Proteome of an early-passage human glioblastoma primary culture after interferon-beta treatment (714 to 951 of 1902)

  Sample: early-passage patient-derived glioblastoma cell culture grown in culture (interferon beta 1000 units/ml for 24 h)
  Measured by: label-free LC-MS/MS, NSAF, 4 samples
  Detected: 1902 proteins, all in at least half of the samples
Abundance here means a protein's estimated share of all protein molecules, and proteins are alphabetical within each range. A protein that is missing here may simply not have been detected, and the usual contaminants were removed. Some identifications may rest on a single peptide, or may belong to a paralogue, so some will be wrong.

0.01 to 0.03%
  Acetyl-CoA acetyltransferase, mitochondrial (ACAT1)
  Golgi resident protein GCP60 (ACBD3)
  Acyl-coenzyme A thioesterase 2, mitochondrial (ACOT2)
  Peroxisomal acyl-coenzyme A oxidase 3 (ACOX3)
  Fatty acid CoA ligase Acsl3 (ACSL3)
  Alpha-centractin (ACTR1A)
  Alkyldihydroxyacetonephosphate synthase, peroxisomal (AGPS)
  Axin interactor, dorsalization-associated protein (AIDA)
  Aminoacyl tRNA synthase complex-interacting multifunctional protein 2 (AIMP2)
  GTP:AMP phosphotransferase AK3, mitochondrial (AK3)
  THO complex subunit 4 (ALYREF)
  Acidic leucine-rich nuclear phosphoprotein 32 family member A (ANP32A)
  Annexin A4 (ANXA4)
  AP-1 complex subunit beta-1 (AP1B1)
  AP-2 complex subunit alpha-2 (AP2A2)
  AP-2 complex subunit sigma (AP2S1)
  Rho GDP-dissociation inhibitor 1 (ARHGDIA)
  PRA1 family protein 3 (ARL6IP5)
  ADP-ribosylation factor-like protein 8A (ARL8A)
  Actin-related protein 2/3 complex subunit 1A (ARPC1A)
  Actin-related protein 2/3 complex subunit 3 (ARPC3)
  Actin-related protein 2/3 complex subunit 4 (ARPC4)
  Aspartyl/asparaginyl beta-hydroxylase (ASPH)
  Sodium/potassium-transporting ATPase subunit beta-3 (ATP1B3)
  ATP synthase F(1) complex subunit gamma, mitochondrial (ATP5F1C)
  B-cell receptor-associated protein 29 (BCAP29)
  Uncharacterized protein C1orf198 (C1orf198)
  Voltage-dependent calcium channel subunit alpha-2/delta-1 (CACNA2D1)
  Calcium/calmodulin-dependent protein kinase type II subunit delta (CAMK2D)
  Calpain small subunit 1 (CAPNS1)
  Caprin-1 (CAPRIN1)
  Cysteine--tRNA ligase, cytoplasmic (CARS1)
  Calpastatin (CAST)
  Carbonyl reductase [NADPH] 1 (CBR1)
  PAT complex subunit CCDC47 (CCDC47)
  Clathrin light chain B (CLTB)
  UMP-CMP kinase (CMPK1)
  Protein canopy homolog 2 (CNPY2)
  Cordon-bleu protein-like 1 (COBLL1)
  Coatomer subunit epsilon (COPE)
  Coronin-2B (CORO2B)
  Cytochrome c oxidase subunit 4 isoform 1, mitochondrial (COX4I1)
  Cartilage-associated protein (CRTAP)
  Lysosomal protective protein (CTSA)
  Cytochrome b5 type B (CYB5B)
  Cytochrome c (CYCS)
  Drebrin-like protein (DBNL)
  Spliceosome RNA helicase DDX39B (DDX39B)
  ATP-dependent RNA helicase DHX15 (DHX15)
  H/ACA ribonucleoprotein complex subunit DKC1 (DKC1)
  Dihydrolipoyl dehydrogenase, mitochondrial (DLD)
  Dihydrolipoyllysine-residue succinyltransferase component of 2-oxoglutarate dehydrogenase complex, mitochondrial (DLST)
  Dystrophin (DMD)
  DnaJ homolog subfamily A member 2 (DNAJA2)
  Dynamin-2 (DNM2)
  Eukaryotic translation initiation factor 3 subunit B (EIF3B)
  Eukaryotic translation initiation factor 3 subunit C (EIF3C)
  Eukaryotic translation initiation factor 3 subunit E (EIF3E)
  Eukaryotic translation initiation factor 3 subunit I (EIF3I)
  Eukaryotic initiation factor 4A-III (EIF4A3)
  Eukaryotic translation initiation factor 5A-2 (EIF5A2)
  Gamma-enolase (ENO2)
  Ectonucleoside triphosphate diphosphohydrolase 1 (ENTPD1)
  Epiplakin (EPPK1)
  Epidermal growth factor receptor kinase substrate 8 (EPS8)
  Endoplasmic reticulum aminopeptidase 1 (ERAP1)
  Endoplasmic reticulum-Golgi intermediate compartment protein 1 (ERGIC1)
  Electron transfer flavoprotein subunit beta (ETFB)
  RNA-binding protein EWS (EWSR1)
  Ezrin (EZR)
  Protein NOXP20 (FAM114A1)
  Phenylalanine--tRNA ligase beta subunit (FARSB)
  rRNA 2'-O-methyltransferase fibrillarin (FBL)
  Filamin-binding LIM protein 1 (FBLIM1)
  Protein flightless-1 homolog (FLII)
  Flotillin-1 (FLOT1)
  Fibronectin type III domain-containing protein 3B (FNDC3B)
  RNA-binding protein FUS (FUS)
  RNA-binding protein FXR1 (FXR1)
  1,4-alpha-glucan-branching enzyme (GBE1)
  Stalled ribosome sensor GCN1 (GCN1)
  Rab GDP dissociation inhibitor alpha (GDI1)
  Glutamine--fructose-6-phosphate aminotransferase [isomerizing] 1 (GFPT1)
  Glutathione hydrolase 1 proenzyme (GGT1)
  Glutamate dehydrogenase 1, mitochondrial (GLUD1)
  Guanine nucleotide-binding protein subunit alpha-11 (GNA11)
  Guanine nucleotide-binding protein G(i) subunit alpha-1 (GNAI1)
  Guanine nucleotide-binding protein G(I)/G(S)/G(T) subunit beta-2 (GNB2)
  Guanine nucleotide-binding protein G(I)/G(S)/G(O) subunit gamma-12 (GNG12)
  Golgin subfamily A member 2 (GOLGA2)
  Probable glutathione peroxidase 8 (GPX8)
  Glutathione S-transferase kappa 1 (GSTK1)
  Histone H1.0 (H1-0)
  Histone H1.2 (H1-2)
  Histone H1.5 (H1-5)
  Histone H3.1t (H3-4)
  Hepatoma-derived growth factor (HDGF)
  Hexokinase-2 (HK2)
  Heterogeneous nuclear ribonucleoprotein A/B (HNRNPAB)
  Heterogeneous nuclear ribonucleoprotein D-like (HNRNPDL)
  Heterogeneous nuclear ribonucleoprotein H (HNRNPH1)
  Heterogeneous nuclear ribonucleoprotein H3 (HNRNPH3)
  Very-long-chain 3-oxoacyl-CoA reductase (HSD17B12)
  Putative heat shock protein HSP 90-alpha A4 (HSP90AA4P)
  Heat shock 70 kDa protein 1-like (HSPA1L)
  10 kDa heat shock protein, mitochondrial (HSPE1)
  Isoleucine--tRNA ligase, mitochondrial (IARS2)
  Importin-7 (IPO7)
  Inter-alpha-trypsin inhibitor heavy chain H5 (ITIH5)
  Integral membrane protein 2B (ITM2B)
  Importin subunit alpha-3 (KPNA4)
  Plastin-2 (LCP1)
  LIM domain-binding protein 3 (LDB3)
  Mitochondrial proton/calcium exchanger protein (LETM1)
  LIM and senescent cell antigen-like-containing domain protein 2 (LIMS2)
  Vesicular integral-membrane protein VIP36 (LMAN2)
  Leucine-rich repeat flightless-interacting protein 1 (LRRFIP1)
  Alpha-mannosidase 2 (MAN2A1)
  Lysosomal alpha-mannosidase (MAN2B1)
  Mesencephalic astrocyte-derived neurotrophic factor (MANF)
  Methionine--tRNA ligase, cytoplasmic (MARS1)
  Mitochondrial antiviral-signaling protein (MAVS)
  Malectin (MLEC)
  MAGUK p55 subfamily member 7 (MPP7)
  Mitochondrial carrier homolog 2 (MTCH2)
  Myb-binding protein 1A (MYBBP1A)
  Unconventional myosin-Ia (MYO1A)
  N-acetyl-D-glucosamine kinase (NAGK)
  Alpha-N-acetylglucosaminidase (NAGLU)
  Alpha-soluble NSF attachment protein (NAPA)
  Nck-associated protein 1 (NCKAP1)
  NADH dehydrogenase [ubiquinone] 1 alpha subcomplex subunit 5 (NDUFA5)
  NADH dehydrogenase [ubiquinone] iron-sulfur protein 3, mitochondrial (NDUFS3)
  NADH dehydrogenase [ubiquinone] flavoprotein 1, mitochondrial (NDUFV1)
  Neuronal growth regulator 1 (NEGR1)
  Na(+)/H(+) exchange regulatory cofactor NHE-RF1 (NHERF1)
  Na(+)/H(+) exchange regulatory cofactor NHE-RF2 (NHERF2)
  Nucleolar protein 56 (NOP56)
  NPC intracellular cholesterol transporter 2 (NPC2)
  Prolyl 3-hydroxylase 3 (P3H3)
  Polyadenylate-binding protein 4 (PABPC4)
  Palmdelphin (PALMD)
  Protein disulfide-isomerase A5 (PDIA5)
  PDZ and LIM domain protein 4 (PDLIM4)
  Astrocytic phosphoprotein PEA-15 (PEA15)
  ATP-dependent 6-phosphofructokinase, liver type (PFKL)
  6-phosphogluconate dehydrogenase, decarboxylating (PGD)
  Phosphoglucomutase-1 (PGM1)
  D-3-phosphoglycerate dehydrogenase (PHGDH)
  Putative phospholipase B-like 2 (PLBD2)
  Phospholipid phosphatase 1 (PLPP1)
  Plastin-1 (PLS1)
  Podocalyxin (PODXL)
  Serum paraoxonase/arylesterase 2 (PON2)
  Liprin-beta-1 (PPFIBP1)
  Serine/threonine-protein phosphatase PP1-alpha catalytic subunit (PPP1CA)
  cAMP-dependent protein kinase type II-alpha regulatory subunit (PRKAR2A)
  Pre-mRNA-processing factor 19 (PRPF19)
  Proteasome subunit alpha type-1 (PSMA1)
  Proteasome subunit alpha type-2 (PSMA2)
  Proteasome subunit beta type-2 (PSMB2)
  26S proteasome regulatory subunit 10B (PSMC6)
  26S proteasome non-ATPase regulatory subunit 1 (PSMD1)
  26S proteasome non-ATPase regulatory subunit 11 (PSMD11)
  Inactive tyrosine-protein kinase 7 (PTK7)
  Poly(U)-binding-splicing factor PUF60 (PUF60)
  Transcriptional activator protein Pur-alpha (PURA)
  Ras-related protein Rab-1A (RAB1A)
  Ras-related protein Rab-21 (RAB21)
  Ras-related protein Rab-5A (RAB5A)
  Ras-related protein Rab-6A (RAB6A)
  Ras-related C3 botulinum toxin substrate 1 (RAC1)
  Arginine--tRNA ligase, cytoplasmic (RARS1)
  RNA-binding protein 14 (RBM14)
  RNA binding motif protein, X-linked-like-1 (RBMXL1)
  ATP-dependent DNA helicase Q1 (RECQL)
  Ribonuclease inhibitor (RNH1)
  RNA-binding protein RO60 (RO60)
  Large ribosomal subunit protein eL19 (RPL19)
  Large ribosomal subunit protein eL24 (RPL24)
  Large ribosomal subunit protein uL15 (RPL27A)
  Large ribosomal subunit protein eL31 (RPL31)
  Large ribosomal subunit protein eL32 (RPL32)
  Large ribosomal subunit protein uL29 (RPL35)
  Large ribosomal subunit protein P1 (RPLP1)
  Small ribosomal subunit protein eS10 (RPS10)
  Small ribosomal subunit protein uS17 (RPS11)
  Small ribosomal subunit protein uS19 (RPS15)
  Small ribosomal subunit protein uS9 (RPS16)
  Small ribosomal subunit protein uS12 (RPS23)
  Small ribosomal subunit protein eS25 (RPS25)
  Small ribosomal subunit protein eS4, Y isoform 1 (RPS4Y1)
  Ribosomal L1 domain-containing protein 1 (RSL1D1)
  RuvB-like 1 (RUVBL1)
  Phosphatidylinositol-3-phosphatase SAC1 (SACM1L)
  Scaffold attachment factor B2 (SAFB2)
  Sec1 family domain-containing protein 1 (SCFD1)
  Protein transport protein Sec61 subunit alpha isoform 1 (SEC61A1)
  Septin-5 (SEPTIN5)
  Plasminogen activator inhibitor 1 (SERPINE1)
  Splicing factor 3A subunit 1 (SF3A1)
  Monocarboxylate transporter 4 (SLC16A3)
  Neutral amino acid transporter B(0) (SLC1A5)
  Large neutral amino acids transporter small subunit 1 (SLC7A5)
  Smoothelin (SMTN)
  Synaptosomal-associated protein 23 (SNAP23)
  Small nuclear ribonucleoprotein Sm D1 (SNRPD1)
  Beta-2-syntrophin (SNTB2)
  Sorting nexin-3 (SNX3)
  Nuclear autoantigen Sp-100 (SP100)
  Signal peptidase complex subunit 2 (SPCS2)
  Cytospin-A (SPECC1L)
  Signal recognition particle receptor subunit alpha (SRPRA)
  Translocon-associated protein subunit alpha (SSR1)
  Signal transducer and activator of transcription 3 (STAT3)
  Spermatid perinuclear RNA-binding protein (STRBP)
  Syntaxin-7 (STX7)
  Syntaxin-binding protein 3 (STXBP3)
  Succinate--CoA ligase [ADP/GDP-forming] subunit alpha, mitochondrial (SUCLG1)
  Inactive C-alpha-formylglycine-generating enzyme 2 (SUMF2)
  SUN domain-containing protein 1 (SUN1)
  TAR DNA-binding protein 43 (TARDBP)
  Very-long-chain enoyl-CoA reductase (TECR)
  Transmembrane emp24 domain-containing protein 9 (TMED9)
  Thioredoxin-related transmembrane protein 1 (TMX1)
  Transportin-1 (TNPO1)
  Target of Myb1 membrane trafficking protein (TOM1)
  Torsin-1A-interacting protein 1 (TOR1AIP1)
  Nucleoprotein TPR (TPR)
  E3 ubiquitin/ISG15 ligase TRIM25 (TRIM25)
  Thioredoxin-like protein 1 (TXNL1)
  Splicing factor U2AF 65 kDa subunit (U2AF2)
  Ubiquitin-associated protein 2-like (UBAP2L)
  Vesicle-associated membrane protein-associated protein B/C (VAPB)
  Exportin-1 (XPO1)
  Tyrosine--tRNA ligase, cytoplasmic (YARS1)
  Y-box-binding protein 3 (YBX3)
  CAAX prenyl protease 1 homolog (ZMPSTE24)